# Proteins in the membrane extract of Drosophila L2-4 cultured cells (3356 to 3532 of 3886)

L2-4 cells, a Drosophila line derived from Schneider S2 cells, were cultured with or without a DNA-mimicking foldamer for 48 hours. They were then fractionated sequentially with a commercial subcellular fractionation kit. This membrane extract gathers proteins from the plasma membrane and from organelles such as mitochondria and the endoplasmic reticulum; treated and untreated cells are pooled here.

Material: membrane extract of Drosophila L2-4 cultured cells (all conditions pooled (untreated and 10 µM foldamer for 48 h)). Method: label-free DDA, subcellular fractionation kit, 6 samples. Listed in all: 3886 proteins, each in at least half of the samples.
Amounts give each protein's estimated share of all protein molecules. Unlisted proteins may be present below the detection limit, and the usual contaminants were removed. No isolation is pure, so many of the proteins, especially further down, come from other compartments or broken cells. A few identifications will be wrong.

rank,symbol,name,abundance (ppm),detected_in
3356,Eip63E,"Ecdysone-induced protein 63E, isoform H",3.6,6/6
3357,CG4953,Probable trafficking protein particle complex subunit 13 homolog,3.6,5/6
3358,WDR79,Telomerase Cajal body protein 1 homolog,3.6,6/6
3359,alpha-Est10,Carboxylic ester hydrolase,3.6,6/6
3360,APC4,Anaphase-promoting complex subunit 4,3.6,6/6
3361,pcm,5-3 exoribonuclease 1,3.6,6/6
3362,lola,"Longitudinals lacking protein, isoform G",3.6,6/6
3363,l(2)37Cb,RNA helicase,3.6,6/6
3364,Dmel\CG14764,LD39211p,3.6,6/6
3365,Tdp1,Tyrosyl-DNA phosphodiesterase 1,3.6,6/6
3366,Efa6,PH and SEC7 domain-containing protein,3.5,6/6
3367,Dmel\CG1344,"Uncharacterized protein, isoform A",3.5,6/6
3368,Atg9,Autophagy-related protein 9,3.5,6/6
3369,tst,LD23303p,3.5,6/6
3370,Clamp,Transcription factor Clamp,3.5,5/6
3371,Cul5,Cullin 5,3.5,6/6
3372,Dmel\CG11679,GM02445p,3.5,6/6
3373,Dmel\CG11839,ZNF380 coiled-coil domain-containing protein,3.5,5/6
3374,Plod,"Procollagen-lysine,2-oxoglutarate 5-dioxygenase",3.5,6/6
3375,GluRS-m,Glutamyl-tRNA synthetase,3.5,6/6
3376,Fcp1,RNA polymerase II subunit A C-terminal domain phosphatase,3.5,6/6
3377,Claspin,Claspin,3.5,3/6
3378,TfIIEbeta,Transcription initiation factor IIE subunit beta,3.5,4/6
3379,MESR6,LD22716p,3.5,6/6
3380,Dredd,Caspase-8,3.5,5/6
3381,gry,Trafficking protein particle complex subunit 11,3.4,6/6
3382,Rcd1,"Reduction in Cnn dots 1, isoform C",3.4,6/6
3383,Sin,"Sex-lethal interactor, isoform C",3.4,6/6
3384,Dmel\CG3356,HECT-type E3 ubiquitin transferase,3.4,6/6
3385,Dmel\CG10907,Spliceosome-associated protein CWC27 homolog,3.4,4/6
3386,Ets97D,DNA-binding protein Ets97D,3.4,5/6
3387,miple2,FI07208p,3.4,6/6
3388,Ncc69,"Sodium chloride cotransporter 69, isoform E",3.4,6/6
3389,mud,"Mushroom body defect, isoform F",3.4,6/6
3390,Srrm1,Serine/arginine repetitive matrix protein 1,3.4,6/6
3391,Grip91,Gamma-tubulin complex component 3,3.4,6/6
3392,Pex12,Peroxisome assembly protein 12,3.4,5/6
3393,MESR3,Misexpression suppressor of ras 3,3.3,5/6
3394,pst,"Pastrel, isoform E",3.3,4/6
3395,Dmel\CG5292,RE41712p,3.3,3/6
3396,dup,"Double parked, isoform A",3.3,6/6
3397,PAN3,PAN2-PAN3 deadenylation complex subunit PAN3,3.3,6/6
3398,car,Vacuolar protein sorting-associated protein 33A,3.3,6/6
3399,Atu,Another transcription unit protein,3.3,6/6
3400,Phf7,LD43541p,3.3,3/6
3401,Top1,DNA topoisomerase 1,3.2,6/6
3402,Dmel\CG11808,GH08125p,3.2,3/6
3403,anon-WO0172774.118,LD21662p,3.2,5/6
3404,EG:152A3.3,"Uncharacterized protein, isoform B",3.2,4/6
3405,anon-WO0140519.201,LD40944p,3.2,6/6
3406,TMS1,"TMS1, isoform E",3.2,6/6
3407,Brat1,Integrator complex assembly factor Brat1,3.2,6/6
3408,Regnase-1,LD08718p,3.2,4/6
3409,wapl,Protein wings apart-like,3.2,6/6
3410,Cwc25,Cwc25,3.2,4/6
3411,prod,Regulatory protein zeste,3.2,4/6
3412,JIL-1,Chromosomal serine/threonine-protein kinase JIL-1,3.1,4/6
3413,Dmel\CG2938,LD22456p,3.1,5/6
3414,rho-7,"Presenilins-associated rhomboid-like protein, mitochondrial",3.1,6/6
3415,IntS10,Integrator complex subunit 10,3.1,5/6
3416,anon-66Db,"Uncharacterized protein, isoform C",3.1,6/6
3417,bsd,non-specific serine/threonine protein kinase,3.1,5/6
3418,Nab2,Zinc finger CCCH domain-containing protein 14,3.1,6/6
3419,Usp8,Ubiquitin carboxyl-terminal hydrolase,3.1,4/6
3420,Dmel\CG16953,GH12359p,3.1,4/6
3421,Pdss2,"Decaprenyl diphosphate synthase subunit 2, isoform A",3.1,6/6
3422,vir,Protein virilizer,3.1,6/6
3423,stmA,Protein EFR3 homolog cmp44E,3.1,6/6
3424,CG6621,Tetratricopeptide repeat protein 14 homolog,3.1,6/6
3425,unc-5,Netrin receptor unc-5,3.1,6/6
3426,Ada,Adenosine deaminase-like protein,3.1,6/6
3427,Dmel\CG3397,GH17980p,3.1,6/6
3428,FucT6,"Alpha-(1,6)-fucosyltransferase",3.1,6/6
3429,dgt3,Augmin complex subunit dgt3,3.1,4/6
3430,CG9267-RA,Very-long-chain (3R)-3-hydroxyacyl-CoA dehydratase,3,5/6
3431,PCID2,PCI domain-containing protein 2 homolog,3,5/6
3432,Rim2,Mitochondrial carrier protein Rim2,3,3/6
3433,cmtr2,Cap-specific mRNA (nucleoside-2'-O-)-methyltransferase 2,3,6/6
3434,Rrp47,Nuclear nucleic acid-binding protein C1D,3,4/6
3435,Heatr5,HEAT repeat-containing protein 5A,3,6/6
3436,mgl,"Megalin, isoform A",3,6/6
3437,CG15869,"Uncharacterized protein, isoform C",3,5/6
3438,Shc,DShc protein,3,6/6
3439,Nipped-A,Transcription-associated protein 1,3,6/6
3440,Pih1D1,"PIH1 domain containing 1, isoform D",2.9,6/6
3441,Tpst,Protein-tyrosine sulfotransferase,2.9,6/6
3442,CG33111-RA,Shootin-1,2.9,4/6
3443,yellow-f,L-dopachrome tautomerase yellow-f,2.9,5/6
3444,kz,Probable ATP-dependent RNA helicase kurz,2.9,6/6
3445,Fsn,F-box/SPRY domain-containing protein 1,2.9,3/6
3446,eap,4-phosphopantetheinyl transferase,2.9,3/6
3447,pog,"Smog, isoform B",2.9,6/6
3448,Sema1b,MIP07328p,2.9,6/6
3449,Sf3b5,Splicing factor 3B subunit 5,2.9,3/6
3450,mTor,Serine/threonine-protein kinase mTor,2.9,6/6
3451,Dmel\CG10903,18S rRNA (guanine-N(7))-methyltransferase,2.9,3/6
3452,Atac3,"Ada2a-containing complex component 3, isoform B",2.8,5/6
3453,Rab3-GAP,Rab3 GTPase-activating protein non-catalytic subunit,2.8,6/6
3454,Su(z)12,Polycomb protein Su(z)12,2.8,6/6
3455,65K,RRM domain-containing protein,2.8,4/6
3456,Pal1,Peptidyl-alpha-hydroxyglycine alpha-amidating lyase 1,2.8,3/6
3457,brat,Protein brain tumor,2.8,6/6
3458,polybromo,Polybromo,2.8,6/6
3459,emei,Emei,2.8,4/6
3460,Vps39,Vacuolar protein sorting-associated protein 39 homolog,2.8,6/6
3461,Dmel\CG7518,"Uncharacterized protein, isoform G",2.8,6/6
3462,chico,Insulin receptor substrate 1,2.8,6/6
3463,REPTOR,Protein CREBRF homolog,2.8,4/6
3464,Hydr1,"Alpha/beta hydrolase 1, isoform B",2.8,6/6
3465,CROT,"Carnitine O-octanoyltransferase, isoform A",2.8,4/6
3466,Nup188,Nucleoporin Nup188,2.8,6/6
3467,Vav,Protein vav,2.8,6/6
3468,Zwilch,Protein zwilch,2.7,6/6
3469,Rcd5,GH01794p,2.7,5/6
3470,Dmel\CG6695,"Uncharacterized protein, isoform B",2.7,5/6
3471,Dus1,tRNA-dihydrouridine(16/17) synthase [NAD(P)(+)]-like,2.7,6/6
3472,obe,Obelus,2.7,6/6
3473,Dmel\CG31436,IP12392p,2.7,4/6
3474,Dmel\CG17652,rRNA-processing protein UTP23 homolog,2.7,5/6
3475,cno,"Canoe, isoform C",2.7,6/6
3476,L,,2.7,6/6
3477,botv,Exostosin-3,2.6,6/6
3478,Slu7,Pre-mRNA-splicing factor Slu7,2.6,5/6
3479,CG3338-RA,Vacuolar protein sorting-associated protein 53 homolog,2.6,6/6
3480,Phax,Phosphorylated adapter RNA export protein,2.6,5/6
3481,Pi3K92E,PI-3 kinase,2.6,4/6
3482,AlkB,"AlkB, isoform A",2.6,4/6
3483,fu12,1-acyl-sn-glycerol-3-phosphate acyltransferase,2.6,3/6
3484,Spn,"Spinophilin, isoform F",2.6,3/6
3485,R5_2R:11947059..11948303,LD33689p,2.6,6/6
3486,Psf3,DNA replication complex GINS protein PSF3,2.6,3/6
3487,Blm,RecQ-like DNA helicase Blm,2.6,6/6
3488,TfIIA-L,Transcription initiation factor IIA subunit 1,2.6,4/6
3489,Neos,"Neosin, isoform A",2.6,4/6
3490,defl,Integrator complex subunit 7,2.6,6/6
3491,Klp31E,"Kinesin-like protein at 31E, isoform E",2.6,4/6
3492,FucTB,"Alpha-(1,3)-fucosyltransferase B",2.5,4/6
3493,aux,"Auxilin, isoform C",2.5,6/6
3494,Dmel\CG17712,BcDNA.GH03377,2.5,3/6
3495,Cyp6a23,Probable cytochrome P450 6a23,2.5,6/6
3496,Pde11,"Dual 3',5'-cyclic-AMP and -GMP phosphodiesterase 11",2.5,6/6
3497,Cog4,Conserved oligomeric Golgi complex subunit 4,2.5,6/6
3498,MED17,Mediator of RNA polymerase II transcription subunit 17,2.5,5/6
3499,Sce,E3 ubiquitin-protein ligase RING1,2.5,5/6
3500,CG15117-RB,Beta-glucuronidase,2.5,6/6
3501,SNF4Agamma,LD22662p,2.5,6/6
3502,grp,Serine/threonine-protein kinase grp,2.5,6/6
3503,dnt,Tyrosine-protein kinase Dnt,2.5,4/6
3504,Ubr1,E3 ubiquitin-protein ligase UBR1,2.5,6/6
3505,CG31035,WD repeat-containing protein 44,2.5,4/6
3506,Dmel\CG8097,RE16047p,2.5,6/6
3507,fat-spondin,F-spondin,2.5,3/6
3508,CaMKII,Calcium/calmodulin-dependent protein kinase type II alpha chain,2.5,6/6
3509,mldr,Mitochondrial ribonuclease P catalytic subunit,2.5,6/6
3510,Mau2,MAU2 chromatid cohesion factor homolog,2.5,6/6
3511,Dmel\CG9986,LD27564p,2.5,4/6
3512,Ehbp1,"Eps15 homology domain containing protein-binding protein 1, isoform G",2.5,6/6
3513,Dmel\CG1582,Putative ATP-dependent RNA helicase DHX57,2.5,6/6
3514,Dmel\CG7943,SD08549p,2.5,3/6
3515,CG8135,LMBR1 domain-containing protein 2 homolog,2.5,5/6
3516,Prestin,FI18412p1,2.4,5/6
3517,ATPW,"ATP synthase subunit s, mitochondrial",2.4,4/6
3518,armi,Probable RNA helicase armi,2.4,6/6
3519,Dmel\CG1575,LD45266p,2.4,6/6
3520,Nsun6,FI01826p,2.4,5/6
3521,mib2,RING-type E3 ubiquitin transferase,2.4,6/6
3522,anon-EST:Posey170,LD38004p,2.4,3/6
3523,srp,Box A-binding factor,2.4,5/6
3524,CG12167,"Uncharacterized protein, isoform B",2.4,4/6
3525,IntS14,Integrator complex subunit 14,2.4,6/6
3526,SMC5,Structural maintenance of chromosomes protein 5,2.4,6/6
3527,Dmel\CG2247,LD23158p,2.3,6/6
3528,Dmel\CG12499,Nucleolar pre-ribosomal-associated protein 1,2.3,6/6
3529,Dmel\CG7408,"Uncharacterized protein, isoform B",2.3,3/6
3530,mdlc,CG4973 protein,2.3,4/6
3531,Eaf,Ell-associated factor Eaf,2.3,5/6
3532,Nkap,NF-kappa-B-activating protein,2.3,3/6